## Rhizobium favelukesii frcB (HTH-type transcriptional repressor purR Purine nucleotide synthesis repressor) [W6R5I5]

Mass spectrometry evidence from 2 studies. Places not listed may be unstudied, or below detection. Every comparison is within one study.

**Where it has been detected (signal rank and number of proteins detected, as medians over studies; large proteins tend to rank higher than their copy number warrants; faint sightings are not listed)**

- cultured cells	rank 36 of 3300 (1 study)

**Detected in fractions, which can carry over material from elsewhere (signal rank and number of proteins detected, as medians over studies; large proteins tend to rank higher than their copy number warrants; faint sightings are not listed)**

- cultured cells, culture medium	rank 11 of 1000 (1 study)
- cultured cells, cytosol	rank 31 of 1800 (1 study)
- cultured cells, membranes	rank 660 of 2800 (1 study)